**Nuclear receptor binding protein 1 (NRBP1) in Sus scrofa [A0A286ZTN0]**

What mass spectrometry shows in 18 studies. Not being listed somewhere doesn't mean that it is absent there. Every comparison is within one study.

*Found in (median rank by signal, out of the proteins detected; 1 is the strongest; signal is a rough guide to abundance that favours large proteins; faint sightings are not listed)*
longissimus dorsi muscle  #1500 of 5100 (1 study)
left atrium  #2000 of 5200 (1 study)
right atrium  #2000 of 5200 (1 study)
cerebral cortex  #2000 of 4600 (1 study)
skeletal muscle  #1700 of 3000 (1 study)
kidney  #1800 of 3300 (1 study)
IPEC-J2 cells  #1400 of 2000 (1 study)
left ventricle  #2200 of 5000 (1 study)
peripheral blood mononuclear cells  #1700 of 2800 (1 study)
right ventricle  #2300 of 5000 (1 study)
proximal colon  #1900 of 3500 (1 study)
lung  #2200 of 4200 (2 studies, 1600 to 2900)
pancreas  #2800 of 6500 (2 studies, 1400 to 4200)
distal colon  #2000 of 3200 (1 study)
pancreatic ductal organoids  #3200 of 8300 (1 study)
endometrium  #2500 of 5100 (1 study)
heart left ventricle  #2200 of 3500 (1 study)
jejunum  #2400 of 3500 (1 study)
lung  #2800 of 4600 (1 study)
liver  #3200 of 5600 (1 study)
caudate nucleus  #3200 of 5100 (1 study)
anterior pituitary cells  #4200 of 6400 (1 study)